Title: Cit (Citron Rho-interacting kinase) in Mus musculus [P49025]

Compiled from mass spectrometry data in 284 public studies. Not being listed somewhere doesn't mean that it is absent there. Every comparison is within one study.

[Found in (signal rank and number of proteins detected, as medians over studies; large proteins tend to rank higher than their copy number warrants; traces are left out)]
ML-1 cells	rank 510 of 7000 (1 study)
late 2-cell embryo	rank 480 of 5200 (2 studies, 420 to 530)
thalamus	rank 520 of 5200 (2 studies, 140 to 890)
late 1-cell embryo	rank 530 of 5200 (2 studies, 430 to 620)
MII oocytes	rank 590 of 5200 (3 studies, 440 to 1500)
B cells	rank 750 of 7500 (1 study)
prefrontal cortex	rank 670 of 5600 (4 studies, 300 to 1400)
E0771 cells	rank 970 of 6000 (1 study)
round spermatids	rank 1100 of 7000 (1 study)
cortical GFP-negative cells	rank 880 of 4700 (1 study)
embryo	rank 950 of 5400 (2 studies, 730 to 1200)
morula	rank 820 of 3300 (3 studies, 500 to 2000)
Th17 cells	rank 1100 of 6000 (1 study)
MH22a cells	rank 1100 of 6300 (1 study)
8-cell embryo	rank 730 of 2400 (3 studies, 420 to 1500)
ventral tegmental area	rank 850 of 3200 (1 study)
lymph node T cells	rank 1300 of 7000 (1 study)
γδT17 cells	rank 1200 of 6100 (1 study)
posterior presomitic mesoderm	rank 1300 of 7400 (1 study)
anterior presomitic mesoderm	rank 1400 of 7500 (1 study)
somites	rank 1400 of 7500 (1 study)
blastocyst	rank 1200 of 5100 (2 studies, 720 to 1700)
cerebral cortex	rank 1400 of 6300 (11 studies, middle half 840 to 1800)
striatum	rank 1300 of 5400 (8 studies, middle half 950 to 1600)
Hepa 1-6 cells	rank 1600 of 7800 (1 study)
head	rank 1400 of 5800 (1 study)
spermatogonia	rank 1400 of 5900 (2 studies, 1400 to 1500)
4-cell embryo	rank 790 of 1700 (4 studies, 440 to 1200)
Th2 cells	rank 1700 of 7200 (2 studies)
MIN6 cells	rank 1800 of 8300 (1 study)
RAW264.7 cells (Mus musculus with Streptococcus suis)	rank 1100 of 2800 (1 study)
hypothalamus	rank 1600 of 6300 (5 studies, 890 to 2300)
bone marrow	rank 1800 of 7600 (2 studies, 1200 to 2400)
reticulocytes	rank 1000 of 2500 (1 study)
lung adenocarcinoma cells	rank 1600 of 5500 (1 study)
spermatocytes	rank 1800 of 7000 (1 study)
induced regulatory T cells	rank 1300 of 3800 (1 study)
B16-F10 cells	rank 1800 of 7400 (1 study)
medial prefrontal cortex	rank 1100 of 2400 (1 study)
full-grown oocytes	rank 1200 of 3200 (2 studies, 1000 to 1400)
blood progenitor cells	rank 2000 of 8300 (1 study)
brain	rank 1600 of 5400 (35 studies, middle half 780 to 2400)
1-cell embryo	rank 1000 of 2000 (2 studies, 940 to 1000)
mini-oocytes	rank 1800 of 6000 (1 study)
femur	rank 1800 of 6200 (1 study)
2-cell embryo	rank 990 of 1800 (2 studies, 840 to 1100)
oocytes	rank 1200 of 2800 (6 studies, 220 to 2900)
neural stem cells	rank 1900 of 6000 (2 studies, 540 to 3200)
large intestine	rank 2200 of 7300 (1 study)
midbrain	rank 1800 of 5100 (1 study)
frontal cortex	rank 1900 of 5400 (2 studies, 1600 to 2200)
metaphase II oocytes	rank 1000 of 1600 (1 study)
bone marrow inflammatory monocytes	rank 2100 of 6700 (1 study)
embryo head	rank 2200 of 7400 (1 study)
pelvis	rank 2000 of 6100 (1 study)
cortex	rank 1700 of 4200 (1 study)
mIMCD-3 cells	rank 1900 of 5100 (2 studies, 1600 to 2200)
neocortex	rank 1900 of 5100 (1 study)
NSC-34 cells	rank 2200 of 6300 (1 study)
T-cell blasts	rank 1800 of 4100 (1 study)
T cells	rank 2500 of 7400 (1 study)
jejunum	rank 2400 of 6700 (2 studies, 300 to 4500)
olfactory bulb	rank 2100 of 5200 (2 studies, 2000 to 2300)
forearm bone	rank 2400 of 6400 (1 study)
MutuDC cells	rank 2400 of 6400 (1 study)
cytotoxic T cells	rank 2400 of 6600 (5 studies, 1000 to 2600)
pluripotent stem cells	rank 2600 of 7000 (1 study)
hippocampus	rank 2200 of 5300 (24 studies, middle half 1700 to 2700)
embryonic stem cells	rank 2200 of 5100 (22 studies, middle half 1700 to 2500)
spleen	rank 2700 of 7500 (3 studies, 1500 to 4300)
activated CD4+ T cells	rank 2200 of 4800 (1 study)
NIH-3T3 cells	rank 2400 of 5700 (5 studies, 570 to 3200)
spinal cord	rank 1800 of 3300 (4 studies, 1200 to 2000)
spinal cord neural stem cells	rank 2400 of 5400 (1 study)
Ba/F3 cells	rank 2500 of 5300 (2 studies, 2300 to 2600)
gastruloids	rank 2400 of 5000 (1 study)
nucleus accumbens	rank 2600 of 5400 (1 study)
lineage-negative bone marrow cells	rank 2300 of 4000 (1 study)
C2C12 cells	rank 3100 of 7200 (1 study)
activated splenocytes	rank 2600 of 5000 (1 study)
CD8+ T cells	rank 3100 of 6800 (7 studies, 740 to 4500)
microglia	rank 3300 of 8000 (2 studies, 2400 to 4300)
CD4+ T cells	rank 3100 of 6600 (4 studies, 2500 to 4100)
bone marrow-derived macrophages	rank 3100 of 6500 (3 studies, 1800 to 4400)
primary neurons	rank 3700 of 9200 (1 study)
CGR8 cells	rank 3000 of 6000 (1 study)
embryonic fibroblasts	rank 3200 of 6500 (14 studies, middle half 2200 to 3600)
MEF cells	rank 2800 of 5100 (1 study)
immortalized bone marrow-derived macrophages	rank 2600 of 4400 (1 study)
N9 microglia	rank 3200 of 6300 (1 study)
colon epithelial cells	rank 3200 of 6200 (2 studies, 1400 to 5000)
cerebellum	rank 3300 of 6300 (4 studies, 2700 to 3800)
Pfa1 cells	rank 2700 of 4100 (1 study)
Neuro-2a cells	rank 3700 of 7200 (2 studies, 3400 to 3900)
IMG microglial cells	rank 3800 of 7700 (2 studies, 2500 to 5100)
lung tumor	rank 3200 of 5500 (1 study)
LLC cells	rank 3300 of 5500 (1 study)
bone marrow monocytes	rank 2900 of 4200 (1 study)
AML cells	rank 3500 of 5600 (1 study)
hepatoma cells	rank 4300 of 8600 (1 study)
small intestine	rank 3900 of 6900 (1 study)
muscle stem cells	rank 3900 of 6900 (1 study)
LM3 cells	rank 3600 of 5800 (1 study)
testis	rank 4000 of 7200 (6 studies, 2500 to 5300)
cortical astrocytes	rank 4000 of 6500 (1 study)
tenocytes	rank 3900 of 6200 (1 study)
fibroblasts	rank 4400 of 7900 (1 study)
primary myoblasts	rank 4000 of 6000 (1 study)
astrocytes	rank 4100 of 6100 (1 study)
colon	rank 5200 of 8800 (1 study)
hippocampal graft (Homo sapiens with Mus musculus)	rank 5200 of 7600 (1 study)

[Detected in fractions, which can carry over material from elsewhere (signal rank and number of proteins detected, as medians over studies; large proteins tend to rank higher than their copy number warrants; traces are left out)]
4T1 cells, big extracellular vesicles	rank 33 of 620 (1 study)
cerebral cortex, synaptoneurosomes	rank 230 of 8600 (1 study)
B16-F10 cells, extracellular vesicles	rank 100 of 1500 (1 study)
brain, membranes	rank 180 of 4300 (2 studies, 130 to 230)
spinal cord, insoluble fraction	rank 330 of 3800 (1 study)
cerebral cortex, synaptosomes	rank 480 of 6400 (2 studies, 260 to 700)
hippocampus, autophagic vesicles	rank 260 of 1800 (1 study)
B16-F1R2 cells, extracellular vesicles	rank 270 of 1500 (1 study)
cerebral cortex, synaptic fraction	rank 280 of 1700 (1 study)
cerebral cortex, cytosol	rank 640 of 8200 (1 study)
striatum, synaptic membranes	rank 350 of 2400 (1 study)
embryonic stem cells, chromatin	rank 840 of 7900 (1 study)
B16-F1 cells, extracellular vesicles	rank 390 of 1500 (1 study)
brain, synaptosomes	rank 450 of 1800 (1 study)
prefrontal cortex, synaptic membranes	rank 680 of 3100 (1 study)
brain, synaptoneurosomes	rank 870 of 4300 (1 study)
epiblast stem cells, chromatin	rank 840 of 4000 (1 study)
striatum, synaptosomes	rank 1200 of 7800 (1 study)
hippocampus, synaptosomes	rank 960 of 5000 (3 studies, 590 to 1000)
brain, mitochondria	rank 770 of 3100 (1 study)
hippocampus, cytosol	rank 1300 of 7800 (1 study)
hippocampus, synaptic membranes	rank 830 of 2900 (1 study)
synaptosomes	rank 870 of 3000 (1 study)
inferior colliculus, synaptosome-enriched P2 fraction	rank 1100 of 4700 (1 study)
brain, synaptic vesicles	rank 910 of 3100 (1 study)
brown adipose tissue, mitochondria	rank 1200 of 4300 (1 study)
brain and spinal cord, myelin	rank 1300 of 4400 (1 study)
pluripotent stem cells, chromatin	rank 1600 of 5600 (1 study)

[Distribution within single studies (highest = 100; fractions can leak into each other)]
brain 100, kidney 24, liver 16
cerebral cortex 100, cerebellum 52, hippocampus 49
brain 100, liver 23, kidney 20
brain 100, large intestine 59, bone marrow 59, spleen 45
dorsal spinal cord 100
fractions of neural stem cells: nucleus 100, cytosol 64, whole 49
tectum 100, striatum 98, frontal cortex 59, septum 46, down to cerebellum 24
fractions of 4T1 cells: blebbisomes 100, motile vesicles 25, large extracellular vesicles 11, 2800 g pellet 10, down to small extracellular vesicles 3

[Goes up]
anti-CD40 + IL-4 (40 h) vs naive — B cells purified from lymph nodes of adult C57BL/6 mice — quantified only in CD40 + IL-4 (n=3)
anti-IgM (40 h) vs naive — B cells purified from lymph nodes of adult C57BL/6 mice — quantified only in IgM (n=3)
anti-IgM + anti-CD40 (40 h) vs naive — B cells purified from lymph nodes of adult C57BL/6 mice — quantified only in IgM + CD40 (n=3)
anti-IgM + anti-CD40 + IL-4 (40 h) vs naive — B cells purified from lymph nodes of adult C57BL/6 mice — quantified only in IgM + CD40 + IL-4 (n=3)
anti-IgM + IL-4 (40 h) vs naive — B cells purified from lymph nodes of adult C57BL/6 mice — quantified only in IgM + IL-4 (n=3)
4 weeks vs 1 week of age — brain of C57BL/6J mice — 2.7x (n=9)
CD3/CD28 stimulation for 48 h vs not stimulated, Foxk1 knockout — CD8+ T cells from wild-type mice — quantified only in KO 48 h (n=4)
2i + LIF medium vs serum + LIF medium — chromatin purified by SPACE from 46C mouse embryonic stem cells — 1.7x (n=2)
wild-type Citrobacter rodentium infection vs uninfected — intestinal epithelial cells isolated from the colon of mice — 1.8x (n=2)
4 weeks vs 1 week of age — kidney of C57BL/6J mice — 4.2x (n=10)
ethanol vs untreated, in Bbs4 knockout cells — mouse kidney medullary (KM) cells — quantified only in Bbs4 KO EtOH (n=3)
low arginine vs normal arginine medium, both with GCN2iB — mouse MBEC4 brain microvascular endothelial cells — 1.5x (n=3)
postnatal day 5 vs day 2 — oocytes isolated from mouse ovaries — 2.7x (n=6)
dietary restriction vs ad libitum feeding — small intestinal crypts of young mice — 2x (n=4)

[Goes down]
Eif4a1 knockout vs wild type — splenic B cells from Cd23-cre mice activated for 24 h on CD40L-expressing feeder cells with IL-4 — 12x (n=3)
rapamycin vs no rapamycin, both with anti-IgM + anti-CD40 + IL-4 — primary B cells from mouse lymph nodes, activated in culture — 12x (n=3)
TLR9 ligand added vs none, in wild-type B cells stimulated with anti-IgM and anti-CD40 — splenic CD23+ B cells from mice, purified and stimulated in vitro — 1.5x (n=4)
TLR9 ligand added vs none, in Rock1 knockout B cells stimulated with anti-IgM and anti-CD40 — splenic CD23+ B cells from mice, purified and stimulated in vitro — 1.6x (n=4)
quizartinib (24 h) vs untreated — mouse Ba/F3 cells expressing FLT3-ITD with the insertion in the juxtamembrane domain — 2.4x (n=4)
quizartinib (24 h) vs untreated — mouse Ba/F3 cells expressing FLT3-ITD with the insertion in the tyrosine kinase domain — 2.6x (n=4)
blastocyst vs full-grown oocyte — blastocysts from C57BL/6J female x PWK/PhJ male mice, cultured in vitro from 8-cell embryos vs full-grown oocytes of C57BL/6J female mice — 2.1x (n=2)
Compound 27 Elovl1 inhibitor (7 days) vs vehicle — membrane fraction of bone marrow cells from INR leukemic mice co-cultured with bone marrow endothelial cells — 1.7x (n=3)
CD3/CD28 activation for 48 h vs non-stimulated, empty vector — primary CD4+ T cells from mice transduced with an empty vector — 1.6x (n=4)
C. rodentium-attached vs non-attached cells, wild-type infection at 6 dpi — EpCAM+ colonic epithelial cells sorted from distal colon of C57BL/6 mice — 2.3x (n=3)
C. rodentium-attached vs non-attached cells, CRM12 infection at 6 dpi — EpCAM+ colonic epithelial cells sorted from distal colon of C57BL/6 mice — 1.9x (n=3)
hypoxia (10% O2) 24 h vs normoxia — mouse HL-1 cardiomyocyte cells — 2.8x (n=3)
LPS (6 h) vs untreated — immortalized mouse macrophages (wild type) — 3.8x (n=3)
30% caloric restriction vs ad libitum feeding, both with vehicle — kidney of adult male C57Bl6 mice — quantified only in ad libitum (n=5)
IL-4 vs untreated — cultured primary mouse mast cells — 2.4x (n=4)
IgE and IL-4 vs untreated — cultured primary mouse mast cells — 5.7x (n=4)
IgE and IL-33 vs untreated — cultured primary mouse mast cells — 1.8x (n=4)
IL-4 and IL-33 vs untreated — cultured primary mouse mast cells — 2.6x (n=4)
IgE, IL-4 and IL-33 vs untreated — cultured primary mouse mast cells — 4.7x (n=4)
4F mini-oocytes (day 21) vs in vivo fully grown oocytes — oocyte-like cells (mini-oocytes) induced in culture from mouse embryonic stem cells vs fully grown oocytes collected from ovaries of mice — 2.2x (n=3)
8F mini-oocytes (day 21) vs in vivo fully grown oocytes — oocyte-like cells (mini-oocytes) induced in culture from mouse embryonic stem cells vs fully grown oocytes collected from ovaries of mice — 2.8x (n=3)
cycloheximide vs control — mouse NIH/3T3 fibroblasts — quantified only in Control (n=4)
LPS vs untreated, in ROSA control knockout cells — RAW264.7-Dox-Cas9 mouse macrophage cells with Cas9 induced by doxycycline — 2.4x (n=3)
4 weeks vs 1 week of age — spleen of C57BL/6J mice — 1.8x (n=10)
fluvastatin pre-treatment vs none, both LPS + IL-4 in cholesterol-free medium — splenic B cells from adult C57BL/6J mice — 14x (n=4)
cold (5 °C) vs thermoneutral (30 °C), 3 weeks — subcutaneous white adipose tissue of male C57BL/6J mice — 1.5x (n=5)

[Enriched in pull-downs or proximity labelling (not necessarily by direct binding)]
PSD95 turboID vs cytosolic turboID — streptavidin pull-downs of biotinylated proteins from mouse cortical neurons — 3.9x (n=2)
Homer1 turboID vs cytosolic turboID — streptavidin pull-downs of biotinylated proteins from mouse cortical neurons — 4.2x (n=2)
PSD95 turboID vs no turboID — streptavidin pull-downs of biotinylated proteins from mouse cortical neurons — 4.6x (n=2)
PSD95 BioID pull-down vs luciferase BioID control — BioID streptavidin pull-downs from cultured mouse cortical neurons — 2.1x (n=3)
TRF2 ChIP vs IgG ChIP — ChIP pull-downs of crosslinked chromatin from mouse R1E embryonic stem cells — 2.2x (n=4)
HDAC6 pull-down in wild-type vs HDAC6 knockout cells, both unstressed — anti-HDAC6 pull-downs from mouse fibroblast cells — 2.3x (n=3)
PSD95 intrabody-TurboID vs control TurboID, wild-type mice, 1 month — biotinylated proteins captured from hippocampal CA1 pyramidal neurons of mice — 8.5x (n=4)
PSD95 intrabody-TurboID vs control TurboID, AppNL-G-F mice, 1 month — biotinylated proteins captured from hippocampal CA1 pyramidal neurons of mice — 7.5x (n=4)
PSD95 intrabody-TurboID vs control TurboID, wild-type mice, 6 months — biotinylated proteins captured from hippocampal CA1 pyramidal neurons of mice — 5.3x (n=4)
PSD95 intrabody-TurboID vs control TurboID, AppNL-G-F mice, 6 months — biotinylated proteins captured from hippocampal CA1 pyramidal neurons of mice — 4.9x (n=4); this study has 4 more such comparisons
PSD-targeted TurboID vs no TurboID — streptavidin pull-downs from somatosensory cortex of Tlx3-Cre mice (layer 5 IT neurons) — 9.6x (n=2)
PSD-targeted TurboID vs cytoplasmic TurboID — streptavidin pull-downs from somatosensory cortex of Tlx3-Cre mice (layer 5 IT neurons) — 4.8x (n=3)
PSD-targeted TurboID vs no TurboID — streptavidin pull-downs from somatosensory cortex of Sim1-Cre mice (layer 5 PT neurons) — 6.5x (n=2)
PSD-targeted TurboID vs cytoplasmic TurboID — streptavidin pull-downs from somatosensory cortex of Sim1-Cre mice (layer 5 PT neurons) — 3.4x (n=3)

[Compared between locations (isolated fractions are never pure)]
big EVs vs small EVs — Mus musculus 4T1 cells — quantified only in big EVs (n=3)
MoVes vs small EVs — extracellular vesicles from mouse 4T1 breast cancer cells — 9x higher (n=3)
MoVes vs large EVs — extracellular vesicles from mouse 4T1 breast cancer cells — 1.9x higher (n=3)
isolated brain endothelial cells vs full brain tissue — Mus musculus — 23x lower (n=4)
cerebellum vs hippocampus, males — Mus musculus synaptic membranes — 4.9x lower (n=4)
cerebellum vs frontal cortex — Mus musculus — 2.4x lower (n=8)
dorsal spinal cord vs dorsal root ganglia — Mus musculus — 11x higher (n=6)
hippocampus vs cerebral cortex — Mus musculus — 4.7x lower (n=16)
kidney vs brain — Mus musculus — 4.3x lower (n=2)
kidney vs brain — Mus musculus — 5x lower (n=2)
liver vs brain — Mus musculus — 6.1x lower (n=2)
liver vs brain — Mus musculus — 4.4x lower (n=2)
nucleus vs whole cell input — mouse neural stem cells — 2.1x higher (n=4)
nucleus vs cytosol — mouse neural stem cells — 1.5x higher (n=4)
epithelial cell-enriched fraction vs whole jejunum tissue — Mus musculus — 17x lower (n=9)

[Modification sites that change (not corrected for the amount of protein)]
S1458 phosphorylation (P49025): high KCl (56 mM, 5 min) vs low KCl (5.6 mM, 5 min) — cultured hippocampal neurons from mouse embryos (DIV21) — 1.8x lower (n=4)
S1966 phosphorylation (P49025): ruxolitinib and EPO vs EPO alone, wild-type JAK2 — mouse Ba/F3 pro-B cells expressing JAK2 — quantified only in WT RUX+EPO (n=4)
S1999 phosphorylation (P49025): HBSS starvation (1 h) vs fed DMEM, in ULK1-re-expressing cells — ULK1/ULK2 double knockout mouse embryonic fibroblasts — 1.8x higher (n=5)
S2021 phosphorylation (P49025): TrkC D240A;D242A knock-in vs wild type — cortex of 4-6 week-old mice — 1.5x lower (n=4)
S2021 phosphorylation (P49025): HBSS starvation (1 h) vs fed DMEM, in ULK1-re-expressing cells — ULK1/ULK2 double knockout mouse embryonic fibroblasts — 1.9x higher (n=5)
S439 phosphorylation (P49025): JAK2 V617F vs wild-type JAK2, both untreated — mouse Ba/F3 pro-B cells expressing JAK2 — quantified only in V617F untreated (n=4)
S479 phosphorylation (P49025): day 3 vs day 1 after plating, Erk1 R84H — mouse NIH3T3 cell clones stably expressing human Erk1 — 2.4x higher (n=3)
S528 phosphorylation (P49025): HBSS starvation (1 h) vs fed DMEM, in ULK1-re-expressing cells — ULK1/ULK2 double knockout mouse embryonic fibroblasts — 2x higher (n=5)
S681 phosphorylation (P49025): pilocarpine-induced status epilepticus vs mock treatment, both 4 h after, diazepam given to both — hippocampus of adult male C57BL/6N mice — 1.9x higher (n=4)
S698 phosphorylation (P49025): JAK2 V617F vs wild-type JAK2, both untreated — mouse Ba/F3 pro-B cells expressing JAK2 — 2.4x lower (n=4)
S698 phosphorylation (P49025): day 3 vs day 1 after plating, wild-type Erk1 — mouse NIH3T3 cell clones stably expressing human Erk1 — 2.8x higher (n=3)